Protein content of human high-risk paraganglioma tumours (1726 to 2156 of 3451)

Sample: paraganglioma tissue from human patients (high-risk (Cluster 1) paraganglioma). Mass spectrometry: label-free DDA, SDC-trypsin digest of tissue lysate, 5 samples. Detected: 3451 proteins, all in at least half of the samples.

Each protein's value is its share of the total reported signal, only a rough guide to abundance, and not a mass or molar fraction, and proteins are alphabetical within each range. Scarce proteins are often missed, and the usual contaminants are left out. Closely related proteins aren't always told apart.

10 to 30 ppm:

| gene | accession | protein name |
| --- | --- | --- |
| AAK1/BMP2K | Q2M2I8 | AP2-associated protein kinase 1 |
| ABCB6 | Q9NP58 | ATP-binding cassette sub-family B member 6 |
| ABCF1 | Q8NE71 | ATP-binding cassette sub-family F member 1 |
| ABR | Q12979 | Active breakpoint cluster region-related protein |
| ABRACL | Q9P1F3 | Costars family protein ABRACL |
| ACAD9 | Q9H845 | Complex I assembly factor ACAD9, mitochondrial |
| ACADM | P11310 | Medium-chain specific acyl-CoA dehydrogenase, mitochondrial |
| ACIN1 | Q9UKV3 | Apoptotic chromatin condensation inducer in the nucleus |
| ACSL3 | O95573 | Fatty acid CoA ligase Acsl3 |
| ACTL6A | O96019 | Actin-like protein 6A |
| ADD3 | Q9UEY8 | Gamma-adducin |
| AFDN | P55196 | Afadin |
| AGO2/AGO1/AGO3/… | Q9UKV8 | Protein argonaute-2 |
| AHCYL2 | Q96HN2 | Adenosylhomocysteinase 3 |
| ALDH5A1 | P51649 | Succinate-semialdehyde dehydrogenase, mitochondrial |
| APOD | P05090 | Apolipoprotein D |
| ARFIP1 | P53367 | Arfaptin-1 |
| ARHGEF17 | Q96PE2 | Rho guanine nucleotide exchange factor 17 |
| ARHGEF7 | Q14155 | Rho guanine nucleotide exchange factor 7 |
| ARMC10 | Q8N2F6 | Armadillo repeat-containing protein 10 |
| ARPP19 | P56211 | cAMP-regulated phosphoprotein 19 |
| ARRB1 | P49407 | Beta-arrestin-1 |
| ARSA | P15289 | Arylsulfatase A |
| ASL | P04424 | Argininosuccinate lyase |
| ATG3 | Q9NT62 | Ubiquitin-like-conjugating enzyme ATG3 |
| ATL2 | Q8NHH9 | Atlastin-2 |
| ATP5F1EP2/ATP5F1E | Q5VTU8 | ATP synthase subunit epsilon-like protein, mitochondrial |
| ATP5MJ | P56378 | ATP synthase F(0) complex subunit j, mitochondrial |
| ATP6AP2 | O75787 | Renin receptor |
| ATP8A1 | Q9Y2Q0 | Phospholipid-transporting ATPase IA |
| ATPAF2 | Q8N5M1 | ATP synthase mitochondrial F1 complex assembly factor 2 |
| BAG6 | P46379 | Large proline-rich protein BAG6 |
| BCAT1 | P54687 | Branched-chain-amino-acid aminotransferase, cytosolic |
| BCLAF1 | Q9NYF8 | Bcl-2-associated transcription factor 1 |
| BCS1L | Q9Y276 | Mitochondrial chaperone BCS1 |
| BDH1 | Q02338 | D-beta-hydroxybutyrate dehydrogenase, mitochondrial |
| BDH2 | Q9BUT1 | Dehydrogenase/reductase SDR family member 6 |
| BPGM | P07738 | Bisphosphoglycerate mutase |
| BPNT2 | Q9NX62 | Golgi-resident adenosine 3',5'-bisphosphate 3'-phosphatase |
| BROX | Q5VW32 | BRO1 domain-containing protein BROX |
| BTF3L4 | Q96K17 | Transcription factor BTF3 homolog 4 |
| BZW1 | Q7L1Q6 | eIF5-mimic protein 2 |
| C11orf54 | Q9H0W9 | Ester hydrolase C11orf54 |
| C1QB | P02746 | Complement C1q subcomponent subunit B |
| C1R | P00736 | Complement C1r subcomponent |
| C2 | P06681 | Complement C2 |
| C6 | P13671 | Complement component C6 |
| C8G | P07360 | Complement component C8 gamma chain |
| CAB39 | Q9Y376 | Calcium-binding protein 39 |
| CAP2 | P40123 | Adenylyl cyclase-associated protein 2 |
| CARHSP1 | Q9Y2V2 | Calcium-regulated heat-stable protein 1 |
| CARM1 | Q86X55 | Histone-arginine methyltransferase CARM1 |
| CBX1 | P83916 | Chromobox protein homolog 1 |
| CD151 | P48509 | CD151 antigen |
| CD47 | Q08722 | Leukocyte surface antigen CD47 |
| CD99 | P14209 | CD99 antigen |
| CDC42BPB | Q9Y5S2 | Serine/threonine-protein kinase MRCK beta |
| CDC73 | Q6P1J9 | Parafibromin |
| CDK5RAP3 | Q96JB5 | CDK5 regulatory subunit-associated protein 3 |
| CETN2 | P41208 | Centrin-2 |
| CHCHD2/CHCHD2P9 | Q9Y6H1 | Coiled-coil-helix-coiled-coil-helix domain-containing protein 2 |
| CHID1 | Q9BWS9 | Chitinase domain-containing protein 1 |
| CHMP5 | Q9NZZ3 | Charged multivesicular body protein 5 |
| CIAPIN1 | Q6FI81 | Anamorsin |
| CISD2 | Q8N5K1 | CDGSH iron-sulfur domain-containing protein 2 |
| CKAP5 | Q14008 | Cytoskeleton-associated protein 5 |
| CLASP1 | Q7Z460 | CLIP-associating protein 1 |
| CLIP1 | P30622 | CAP-Gly domain-containing linker protein 1 |
| CLPP | Q16740 | ATP-dependent Clp protease proteolytic subunit, mitochondrial |
| CLPTM1 | O96005 | Putative lipid scramblase CLPTM1 |
| CMA1 | P23946 | Chymase |
| CNN2 | Q99439 | Calponin-2 |
| CNOT1 | A5YKK6 | CCR4-NOT transcription complex subunit 1 |
| CNPY3 | Q9BT09 | Protein canopy homolog 3 |
| COG7 | P83436 | Conserved oligomeric Golgi complex subunit 7 |
| COPG2 | Q9UBF2 | Coatomer subunit gamma-2 |
| COPS7A | Q9UBW8 | COP9 signalosome complex subunit 7a |
| CORO7 | P57737 | Coronin-7 |
| COX15 | Q7KZN9 | Heme A synthase COX15 |
| COX20 | Q5RI15 | Cytochrome c oxidase assembly protein COX20, mitochondrial |
| COX7A2L | O14548 | Cytochrome c oxidase subunit 7A2-like, mitochondrial |
| CPA3 | P15088 | Mast cell carboxypeptidase A |
| CPD | O75976 | Carboxypeptidase D |
| CSK | P41240 | Tyrosine-protein kinase CSK |
| CSNK2B | P67870 | Casein kinase II subunit beta |
| CTPS1 | P17812 | CTP synthase 1 |
| CTSA | P10619 | Lysosomal protective protein |
| CTSL | P07711 | Procathepsin L |
| CZIB | Q9NWV4 | CXXC motif containing zinc binding protein |
| DCTN3 | O75935 | Dynactin subunit 3 |
| DCTN6 | O00399 | Dynactin subunit 6 |
| DDX3X/DDX3Y | O00571 | ATP-dependent RNA helicase DDX3X |
| DDX46 | Q7L014 | Probable ATP-dependent RNA helicase DDX46 |
| DEFA3/DEFA1 | P59666 | Neutrophil defensin 3 |
| DENR | O43583 | Density-regulated protein |
| DHRS1 | Q96LJ7 | Dehydrogenase/reductase SDR family member 1 |
| DIAPH2 | O60879 | Protein diaphanous homolog 2 |
| DIP2B | Q9P265 | Disco-interacting protein 2 homolog B |
| DMXL2 | Q8TDJ6 | DmX-like protein 2 |
| DNAJA3 | Q96EY1 | DnaJ homolog subfamily A member 3, mitochondrial |
| DNAJB1 | P25685 | DnaJ homolog subfamily B member 1 |
| DNAJC11 | Q9NVH1 | DnaJ homolog subfamily C member 11 |
| DNAJC8 | O75937 | DnaJ homolog subfamily C member 8 |
| DNM1 | Q05193 | Dynamin-1 |
| DPY30 | Q9C005 | Protein dpy-30 homolog |
| DRG1 | Q9Y295 | Developmentally-regulated GTP-binding protein 1 |
| DTD1 | Q8TEA8 | D-aminoacyl-tRNA deacylase 1 |
| ECHDC1 | Q9NTX5 | Ethylmalonyl-CoA decarboxylase |
| EIF1AX/EIF1AY | P47813 | Eukaryotic translation initiation factor 1A, X-chromosomal |
| EIF2A | Q9BY44 | Eukaryotic translation initiation factor 2A |
| EIF3J | O75822 | Eukaryotic translation initiation factor 3 subunit J |
| EIF5B | O60841 | Eukaryotic translation initiation factor 5B |
| EMC1 | Q8N766 | ER membrane protein complex subunit 1 |
| EML1 | O00423 | Echinoderm microtubule-associated protein-like 1 |
| EML2 | O95834 | Echinoderm microtubule-associated protein-like 2 |
| EPN1 | Q9Y6I3 | Epsin-1 |
| EPS15L1 | Q9UBC2 | Epidermal growth factor receptor substrate 15-like 1 |
| ERC1 | Q8IUD2 | ELKS/Rab6-interacting/CAST family member 1 |
| ETHE1 | O95571 | Persulfide dioxygenase ETHE1, mitochondrial |
| EXOC2 | Q96KP1 | Exocyst complex component 2 |
| EXOC7 | Q9UPT5 | Exocyst complex component 7 |
| F12 | P00748 | Coagulation factor XII |
| FAHD2A | Q96GK7 | Oxaloacetate tautomerase FAHD2A, mitochondrial |
| FAU | P62861 | Ubiquitin-like FUBI-ribosomal protein eS30 fusion protein |
| FERMT3 | Q86UX7 | Fermitin family homolog 3 |
| FIS1 | Q9Y3D6 | Mitochondrial fission 1 protein |
| FKBP5 | Q13451 | Peptidyl-prolyl cis-trans isomerase FKBP5 |
| FKBP8 | Q14318 | Peptidyl-prolyl cis-trans isomerase FKBP8 |
| FN3K | Q9H479 | Fructosamine-3-kinase |
| FNDC3A | Q9Y2H6 | Fibronectin type-III domain-containing protein 3A |
| FTO | Q9C0B1 | Alpha-ketoglutarate-dependent dioxygenase FTO |
| FXR2 | P51116 | RNA-binding protein FXR2 |
| GALK1 | P51570 | Galactokinase |
| GCSH | P23434 | Glycine cleavage system H protein, mitochondrial |
| GFUS | Q13630 | GDP-L-fucose synthase |
| GGCT | O75223 | Gamma-glutamylcyclotransferase |
| GIMAP4 | Q9NUV9 | GTPase IMAP family member 4 |
| GIT1 | Q9Y2X7 | ARF GTPase-activating protein GIT1 |
| GLRX3 | O76003 | Glutaredoxin-3 |
| GLS | O94925 | Glutaminase kidney isoform, mitochondrial |
| GLTP | Q9NZD2 | Glycolipid transfer protein |
| GMFG | O60234 | Glia maturation factor gamma |
| GNA13 | Q14344 | Guanine nucleotide-binding protein subunit alpha-13 |
| GNAI3 | P08754 | Guanine nucleotide-binding protein G(i) subunit alpha-3 |
| GNPDA2 | Q8TDQ7 | Glucosamine-6-phosphate deaminase 2 |
| GOLGA2 | Q08379 | Golgin subfamily A member 2 |
| GOLGB1 | Q14789 | Golgin subfamily B member 1 |
| GRB2 | P62993 | Growth factor receptor-bound protein 2 |
| GRIPAP1 | Q4V328 | GRIP1-associated protein 1 |
| GSPT2/GSPT1 | Q8IYD1 | Eukaryotic peptide chain release factor GTP-binding subunit ERF3B |
| GYPA | P02724 | Glycophorin-A |
| GYS1 | P13807 | Glycogen [starch] synthase, muscle |
| H1-3/H1-4/H1-6/… | P16402 | Histone H1.3 |
| HABP2 | Q14520 | Factor VII-activating protease |
| HARS2 | P49590 | Histidine--tRNA ligase, mitochondrial |
| HDAC1/HDAC2 | Q13547 | Histone deacetylase 1 |
| HDAC2 | Q92769 | Histone deacetylase 2 |
| HIBCH | Q6NVY1 | 3-hydroxyisobutyryl-CoA hydrolase, mitochondrial |
| HIGD1A | Q9Y241 | HIG1 domain family member 1A, mitochondrial |
| HMGA1 | P17096 | High mobility group protein HMG-I/HMG-Y |
| HMGCL | P35914 | Hydroxymethylglutaryl-CoA lyase, mitochondrial |
| HMGN5 | P82970 | High mobility group nucleosome-binding domain-containing protein 5 |
| HMOX1 | P09601 | Heme oxygenase 1 |
| HNRNPAB | Q99729 | Heterogeneous nuclear ribonucleoprotein A/B |
| HNRNPLL | Q8WVV9 | Heterogeneous nuclear ribonucleoprotein L-like |
| HOOK3 | Q86VS8 | Protein Hook homolog 3 |
| HPR | P00739 | Haptoglobin-related protein |
| HS1BP3 | Q53T59 | HCLS1-binding protein 3 |
| HTATSF1 | O43719 | 17S U2 SnRNP complex component HTATSF1 |
| IDI1 | Q13907 | Isopentenyl-diphosphate Delta-isomerase 1 |
| IDS | P22304 | Iduronate 2-sulfatase |
| IGHV3-30-5/IGHV3-30/IGHV3-23/… | P0DP03 | Immunoglobulin heavy variable 3-30-5 |
| IGKV1-33/IGKV1D-33 | P01594 | Immunoglobulin kappa variable 1-33 |
| IGKV2-24/IGKV2D-24 | A0A0C4DH68 | Immunoglobulin kappa variable 2-24 |
| IGKV4-1 | P06312 | Immunoglobulin kappa variable 4-1 |
| IKBIP | Q70UQ0 | Inhibitor of nuclear factor kappa-B kinase-interacting protein |
| ITIH5 | Q86UX2 | Inter-alpha-trypsin inhibitor heavy chain H5 |
| ITM2B | Q9Y287 | Integral membrane protein 2B |
| ITPA | Q9BY32 | Inosine triphosphate pyrophosphatase |
| JCHAIN | P01591 | Immunoglobulin J chain |
| KDELR1 | P24390 | ER lumen protein-retaining receptor 1 |
| KDSR | Q06136 | 3-ketodihydrosphingosine reductase |
| KIAA0513 | O60268 | Uncharacterized protein KIAA0513 |
| KIF21A | Q7Z4S6 | Kinesin-like protein KIF21A |
| KPNA3 | O00505 | Importin subunit alpha-4 |
| LACTB | P83111 | Serine beta-lactamase-like protein LACTB, mitochondrial |
| LAMP2 | P13473 | Lysosome-associated membrane glycoprotein 2 |
| LAMTOR3 | Q9UHA4 | Ragulator complex protein LAMTOR3 |
| LANCL2 | Q9NS86 | LanC-like protein 2 |
| LGMN | Q99538 | Legumain |
| LIMA1 | Q9UHB6 | LIM domain and actin-binding protein 1 |
| LMOD1 | P29536 | Leiomodin-1 |
| LOXL2 | Q9Y4K0 | Lysyl oxidase homolog 2 |
| LPCAT2 | Q7L5N7 | Lysophosphatidylcholine acyltransferase 2 |
| LSS | P48449 | Lanosterol synthase |
| LUC7L2 | Q9Y383 | Putative RNA-binding protein Luc7-like 2 |
| LYZ | P61626 | Lysozyme C |
| M6PR | P20645 | Cation-dependent mannose-6-phosphate receptor |
| MACF1 | Q9UPN3 | Microtubule-actin cross-linking factor 1, isoforms 1/2/3/4/5 |
| MAGOH | P61326 | Protein mago nashi homolog |
| MAMDC2 | Q7Z304 | MAM domain-containing protein 2 |
| MAN2B1 | O00754 | Lysosomal alpha-mannosidase |
| MAN2C1 | Q9NTJ4 | Alpha-mannosidase 2C1 |
| MANF | P55145 | Mesencephalic astrocyte-derived neurotrophic factor |
| MBNL1/MBNL3 | Q9NR56 | Muscleblind-like protein 1 |
| MBOAT7 | Q96N66 | Membrane-bound acylglycerophosphatidylinositol O-acyltransferase MBOAT7 |
| MCU | Q8NE86 | Calcium uniporter protein, mitochondrial |
| ME3 | Q16798 | NADP-dependent malic enzyme, mitochondrial |
| METAP1 | P53582 | Methionine aminopeptidase 1 |
| MMAB | Q96EY8 | Corrinoid adenosyltransferase MMAB |
| MMS19 | Q96T76 | MMS19 nucleotide excision repair protein homolog |
| MOV10 | Q9HCE1 | Helicase MOV-10 |
| MPRIP | Q6WCQ1 | Myosin phosphatase Rho-interacting protein |
| MPST | P25325 | 3-mercaptopyruvate sulfurtransferase |
| MRPL44 | Q9H9J2 | Large ribosomal subunit protein mL44 |
| MRPL46 | Q9H2W6 | Large ribosomal subunit protein mL46 |
| MRPS27 | Q92552 | Small ribosomal subunit protein mS27 |
| MRPS35 | P82673 | Small ribosomal subunit protein mS35 |
| MSH2 | P43246 | DNA mismatch repair protein Msh2 |
| MSI2 | Q96DH6 | RNA-binding protein Musashi homolog 2 |
| MT-ATP8 | P03928 | ATP synthase F(0) complex subunit 8 |
| MTARC2 | Q969Z3 | Mitochondrial amidoxime reducing component 2 |
| MTX1 | Q13505 | Metaxin-1 |
| MX1 | P20591 | Interferon-induced GTP-binding protein Mx1 |
| MYCBP | Q99417 | c-Myc-binding protein |
| MYO18A | Q92614 | Unconventional myosin-XVIIIa |
| MYO6 | Q9UM54 | Unconventional myosin-VI |
| NADK2 | Q4G0N4 | NAD kinase 2, mitochondrial |
| NAPRT | Q6XQN6 | Nicotinate phosphoribosyltransferase |
| NARS2 | Q96I59 | Asparaginyl-tRNA synthetase |
| NASP | P49321 | Nuclear autoantigenic sperm protein |
| NAXD | Q8IW45 | ATP-dependent (S)-NAD(P)H-hydrate dehydratase |
| NCDN | Q9UBB6 | Neurochondrin |
| NDRG4 | Q9ULP0 | Protein NDRG4 |
| NDUFA12 | Q9UI09 | NADH dehydrogenase [ubiquinone] 1 alpha subcomplex subunit 12 |
| NDUFB10 | O96000 | NADH dehydrogenase [ubiquinone] 1 beta subcomplex subunit 10 |
| NDUFB11 | Q9NX14 | NADH dehydrogenase [ubiquinone] 1 beta subcomplex subunit 11, mitochondrial |
| NDUFB4 | O95168 | NADH dehydrogenase [ubiquinone] 1 beta subcomplex subunit 4 |
| NDUFB6 | O95139 | NADH dehydrogenase [ubiquinone] 1 beta subcomplex subunit 6 |
| NDUFS4 | O43181 | NADH dehydrogenase [ubiquinone] iron-sulfur protein 4, mitochondrial |
| NDUFS6 | O75380 | NADH dehydrogenase [ubiquinone] iron-sulfur protein 6, mitochondrial |
| NDUFS7 | O75251 | NADH dehydrogenase [ubiquinone] iron-sulfur protein 7, mitochondrial |
| NENF | Q9UMX5 | Neudesin |
| NFS1 | Q9Y697 | Cysteine desulfurase |
| NFU1 | Q9UMS0 | NFU1 iron-sulfur cluster scaffold homolog, mitochondrial |
| NHERF2 | Q15599 | Na(+)/H(+) exchange regulatory cofactor NHE-RF2 |
| NIT1 | Q86X76 | Deaminated glutathione amidase |
| NOVA2/NOVA1 | Q9UNW9 | RNA-binding protein Nova-2 |
| NPTN | Q9Y639 | Neuroplastin |
| NRBP1 | Q9UHY1 | Nuclear receptor-binding protein |
| NRP1 | O14786 | Neuropilin-1 |
| NSUN2 | Q08J23 | RNA cytosine C(5)-methyltransferase NSUN2 |
| NT5E | P21589 | 5'-nucleotidase |
| NUDC | Q9Y266 | Nuclear migration protein nudC |
| NUDT16 | Q96DE0 | U8 snoRNA-decapping enzyme |
| NUP133 | Q8WUM0 | Nuclear pore complex protein Nup133 |
| NUP155 | O75694 | Nuclear pore complex protein Nup155 |
| NUP160 | Q12769 | Nuclear pore complex protein Nup160 |
| NUP205 | Q92621 | Nuclear pore complex protein Nup205 |
| NUP62 | P37198 | Nuclear pore glycoprotein p62 |
| OCRL | Q01968 | Inositol polyphosphate 5-phosphatase OCRL |
| OPA3 | Q9H6K4 | Optic atrophy 3 protein |
| OPTN | Q96CV9 | Optineurin |
| OXSR1 | O95747 | Serine/threonine-protein kinase OSR1 |
| P4HA1 | P13674 | Prolyl 4-hydroxylase subunit alpha-1 |
| PACSIN2 | Q9UNF0 | Protein kinase C and casein kinase substrate in neurons protein 2 |
| PALM2AKAP2 | Q9Y2D5 | PALM2-AKAP2 fusion protein |
| PANK4 | Q9NVE7 | 4'-phosphopantetheine phosphatase |
| PAWR | Q96IZ0 | PRKC apoptosis WT1 regulator protein |
| PCBP3 | P57721 | Poly(rC)-binding protein 3 |
| PCCA | P05165 | Propionyl-CoA carboxylase alpha chain, mitochondrial |
| PCNA | P12004 | Proliferating cell nuclear antigen |
| PCYOX1L | Q8NBM8 | Prenylcysteine oxidase 1-like |
| PDLIM2 | Q96JY6 | PDZ and LIM domain protein 2 |
| PDS5B | Q9NTI5 | Sister chromatid cohesion protein PDS5 homolog B |
| PEF1 | Q9UBV8 | Peflin |
| PENK | P01210 | Proenkephalin-A |
| PFAS | O15067 | Phosphoribosylformylglycinamidine synthase |
| PFDN2 | Q9UHV9 | Prefoldin subunit 2 |
| PFN2 | P35080 | Profilin-2 |
| PHGDH | O43175 | D-3-phosphoglycerate dehydrogenase |
| PHYHIPL | Q96FC7 | Phytanoyl-CoA hydroxylase-interacting protein-like |
| PITRM1 | Q5JRX3 | Presequence protease, mitochondrial |
| PLAA | Q9Y263 | Phospholipase A-2-activating protein |
| PLBD2 | Q8NHP8 | Putative phospholipase B-like 2 |
| PLP2 | Q04941 | Proteolipid protein 2 |
| PLPBP | O94903 | Pyridoxal phosphate homeostasis protein |
| PMPCA | Q10713 | Mitochondrial-processing peptidase subunit alpha |
| PMPCB | O75439 | Mitochondrial-processing peptidase subunit beta |
| PMVK | Q15126 | Phosphomevalonate kinase |
| PNPLA6 | Q8IY17 | Patatin-like phospholipase domain-containing protein 6 |
| PPIF | P30405 | Peptidyl-prolyl cis-trans isomerase F, mitochondrial |
| PPM1G | O15355 | Protein phosphatase 1G |
| PPP1CA/PPP1CC | P62136 | Serine/threonine-protein phosphatase PP1-alpha catalytic subunit |
| PPP2R5E | Q16537 | Serine/threonine-protein phosphatase 2A 56 kDa regulatory subunit epsilon isoform |
| PPP6C | O00743 | Serine/threonine-protein phosphatase 6 catalytic subunit |
| PREB | Q9HCU5 | Guanine nucleotide-exchange factor SEC12 |
| PRKAA1 | Q13131 | 5'-AMP-activated protein kinase catalytic subunit alpha-1 |
| PRKAR2B | P31323 | cAMP-dependent protein kinase type II-beta regulatory subunit |
| PRKG1 | Q13976 | cGMP-dependent protein kinase 1 |
| PROCR | Q9UNN8 | Endothelial protein C receptor |
| PRPF31 | Q8WWY3 | U4/U6 small nuclear ribonucleoprotein Prp31 |
| PRRC1 | Q96M27 | Protein PRRC1 |
| PSMB5 | P28074 | Proteasome subunit beta type-5 |
| PSMB6 | P28072 | Proteasome subunit beta type-6 |
| PSMB8 | P28062 | Proteasome subunit beta type-8 |
| PSMF1 | Q92530 | Proteasome inhibitor PI31 subunit |
| PTBP3 | O95758 | Polypyrimidine tract-binding protein 3 |
| PTGR1 | Q14914 | Prostaglandin reductase 1 |
| PTK2 | Q05397 | Focal adhesion kinase 1 |
| PTPN23 | Q9H3S7 | Tyrosine-protein phosphatase non-receptor type 23 |
| PTPRN2 | Q92932 | Receptor-type tyrosine-protein phosphatase N2 |
| PTRHD1 | Q6GMV3 | Putative peptidyl-tRNA hydrolase PTRHD1 |
| PURB | Q96QR8 | Transcriptional regulator protein Pur-beta |
| PXDN | Q92626 | Peroxidasin homolog |
| PYCARD | Q9ULZ3 | Apoptosis-associated speck-like protein containing a CARD |
| QSOX1 | O00391 | Sulfhydryl oxidase 1 |
| RAB11FIP5 | Q9BXF6 | Rab11 family-interacting protein 5 |
| RAB3GAP2 | Q9H2M9 | Rab3 GTPase-activating protein non-catalytic subunit |
| RAB5B | P61020 | Ras-related protein Rab-5B |
| RAD50 | Q92878 | DNA repair protein RAD50 |
| RALGAPB | Q86X10 | Ral GTPase-activating protein subunit beta |
| RANBP2 | P49792 | E3 SUMO-protein ligase RanBP2 |
| RANBP3 | Q9H6Z4 | Ran-binding protein 3 |
| RANGAP1 | P46060 | Ran GTPase-activating protein 1 |
| RAP1A | P62834 | Ras-related protein Rap-1A |
| RER1 | O15258 | Protein RER1 |
| RHOG | P84095 | Rho-related GTP-binding protein RhoG |
| RHOT2 | Q8IXI1 | Mitochondrial Rho GTPase 2 |
| RMDN1 | Q96DB5 | Regulator of microtubule dynamics protein 1 |
| RNASET2 | O00584 | Ribonuclease T2 |
| RPL26L1/RPL26 | Q9UNX3 | Ribosomal protein uL24-like |
| RPS27 | P42677 | Small ribosomal subunit protein eS27 |
| RPS27L | Q71UM5 | Ribosomal protein eS27-like |
| RRM2B | Q7LG56 | Ribonucleoside-diphosphate reductase subunit M2 B |
| RTCA | O00442 | RNA 3'-terminal phosphate cyclase |
| RUFY1 | Q96T51 | RUN and FYVE domain-containing protein 1 |
| S100A8 | P05109 | Protein S100-A8 |
| SCO1 | O75880 | Protein SCO1 homolog, mitochondrial |
| SCP2 | P22307 | Sterol carrier protein 2 |
| SDCBP | O00560 | Syntenin-1 |
| SDF4 | Q9BRK5 | 45 kDa calcium-binding protein |
| SEC11A | P67812 | Signal peptidase complex catalytic subunit SEC11A |
| SEC16A | O15027 | Protein transport protein Sec16A |
| SEC23IP | Q9Y6Y8 | SEC23-interacting protein |
| SEC24B | O95487 | Protein transport protein Sec24B |
| SEC61B | P60468 | Protein transport protein Sec61 subunit beta |
| SEL1L | Q9UBV2 | Protein sel-1 homolog 1 |
| SERPINA7 | P05543 | Thyroxine-binding globulin |
| SF3B4 | Q15427 | Splicing factor 3B subunit 4 |
| SH3GLB1 | Q9Y371 | Endophilin-B1 |
| SLC25A20 | O43772 | Mitochondrial carnitine/acylcarnitine carrier protein |
| SLC2A1 | P11166 | Solute carrier family 2, facilitated glucose transporter member 1 |
| SLC44A2 | Q8IWA5 | Choline transporter-like protein 2 |
| SLIRP | Q9GZT3 | SRA stem-loop-interacting RNA-binding protein, mitochondrial |
| SLK | Q9H2G2 | STE20-like serine/threonine-protein kinase |
| SMC1A | Q14683 | Structural maintenance of chromosomes protein 1A |
| SNAP91 | O60641 | Clathrin coat assembly protein AP180 |
| SNRNP40 | Q96DI7 | U5 small nuclear ribonucleoprotein 40 kDa protein |
| SNRPA | P09012 | U1 small nuclear ribonucleoprotein A |
| SNRPG/SNRPGP15 | P62308 | Small nuclear ribonucleoprotein G |
| SNX5 | Q9Y5X3 | Sorting nexin-5 |
| SON | P18583 | Protein SON |
| SPAG9 | O60271 | C-Jun-amino-terminal kinase-interacting protein 4 |
| SRM | P19623 | Spermidine synthase |
| SRP9 | P49458 | Signal recognition particle 9 kDa protein |
| SRRM2 | Q9UQ35 | Serine/arginine repetitive matrix protein 2 |
| SRSF6 | Q13247 | Serine/arginine-rich splicing factor 6 |
| SSRP1 | Q08945 | FACT complex subunit SSRP1 |
| STING1 | Q86WV6 | Stimulator of interferon genes protein |
| STMN1 | P16949 | Stathmin |
| STRN3 | Q13033 | Striatin-3 |
| STX12 | Q86Y82 | Syntaxin-12 |
| SULT1A1/SULT1A2 | P50225 | Sulfotransferase 1A1 |
| SUSD2 | Q9UGT4 | Sushi domain-containing protein 2 |
| SYN1 | P17600 | Synapsin-1 |
| SYNE1 | Q8NF91 | Nesprin-1 |
| SYPL1 | Q16563 | Synaptophysin-like protein 1 |
| SYT5 | O00445 | Synaptotagmin-5 |
| TAX1BP3 | O14907 | Tax1-binding protein 3 |
| TBC1D4 | O60343 | TBC1 domain family member 4 |
| TBCD | Q9BTW9 | Tubulin-specific chaperone D |
| TBCEL | Q5QJ74 | Tubulin-specific chaperone cofactor E-like protein |
| TECR | Q9NZ01 | Very-long-chain enoyl-CoA reductase |
| TFAM | Q00059 | Transcription factor A, mitochondrial |
| TIAL1 | Q01085 | Nucleolysin TIAR |
| TIMM13 | Q9Y5L4 | Mitochondrial import inner membrane translocase subunit Tim13 |
| TIMM50 | Q3ZCQ8 | Mitochondrial import inner membrane translocase subunit TIM50 |
| TIMM9 | Q9Y5J7 | Mitochondrial import inner membrane translocase subunit Tim9 |
| TIMP2 | P16035 | Metalloproteinase inhibitor 2 |
| TM9SF4 | Q92544 | Transmembrane 9 superfamily member 4 |
| TMEM126A | Q9H061 | Transmembrane protein 126A |
| TMEM256 | Q8N2U0 | Transmembrane protein 256 |
| TMOD3 | Q9NYL9 | Tropomodulin-3 |
| TMX1 | Q9H3N1 | Thioredoxin-related transmembrane protein 1 |
| TNS2 | Q63HR2 | Tensin-2 |
| TPP2 | P29144 | Tripeptidyl-peptidase 2 |
| TRMT112 | Q9UI30 | Multifunctional methyltransferase subunit TRM112-like protein |
| TRNT1 | Q96Q11 | CCA tRNA nucleotidyltransferase 1, mitochondrial |
| TSPO | P30536 | Translocator protein |
| TTLL12 | Q14166 | Tubulin--tyrosine ligase-like protein 12 |
| TUBA1C | Q9BQE3 | Tubulin alpha-1C chain |
| TWF1 | Q12792 | Twinfilin-1 |
| TXN2 | Q99757 | Thioredoxin, mitochondrial |
| TXNDC12 | O95881 | Thioredoxin domain-containing protein 12 |
| UBA5 | Q9GZZ9 | Ubiquitin-like modifier-activating enzyme 5 |
| UBE2K | P61086 | Ubiquitin-conjugating enzyme E2 K |
| UBE2M | P61081 | NEDD8-conjugating enzyme Ubc12 |
| UBE2V1 | Q13404 | Ubiquitin-conjugating enzyme E2 variant 1 |
| UBXN1 | Q04323 | UBX domain-containing protein 1 |
| UBXN4 | Q92575 | UBX domain-containing protein 4 |
| UCHL5 | Q9Y5K5 | Ubiquitin carboxyl-terminal hydrolase isozyme L5 |
| UFM1 | P61960 | Ubiquitin-fold modifier 1 |
| UGDH | O60701 | UDP-glucose 6-dehydrogenase |
| UNC45A | Q9H3U1 | Protein unc-45 homolog A |
| UQCRQ | O14949 | Cytochrome b-c1 complex subunit 8 |
| USP11 | P51784 | Ubiquitin carboxyl-terminal hydrolase 11 |
| USP15 | Q9Y4E8 | Ubiquitin carboxyl-terminal hydrolase 15 |
| VPS11 | Q9H270 | Vacuolar protein sorting-associated protein 11 homolog |
| VPS25 | Q9BRG1 | Vacuolar protein-sorting-associated protein 25 |
| VPS35L | Q7Z3J2 | VPS35 endosomal protein-sorting factor-like |
| VPS51 | Q9UID3 | Vacuolar protein sorting-associated protein 51 homolog |
| VPS53 | Q5VIR6 | Vacuolar protein sorting-associated protein 53 homolog |
| VSNL1 | P62760 | Visinin-like protein 1 |
| WASHC2A/WASHC2C | Q641Q2 | WASH complex subunit 2A |
| WDR11 | Q9BZH6 | WD repeat-containing protein 11 |
| WDR7 | Q9Y4E6 | WD repeat-containing protein 7 |
| XRN2 | Q9H0D6 | 5'-3' exoribonuclease 2 |
| YBX3 | P16989 | Y-box-binding protein 3 |
| ZC3HAV1 | Q7Z2W4 | Zinc finger CCCH-type antiviral protein 1 |
| ZC3HAV1L | Q96H79 | Zinc finger CCCH-type antiviral protein 1-like |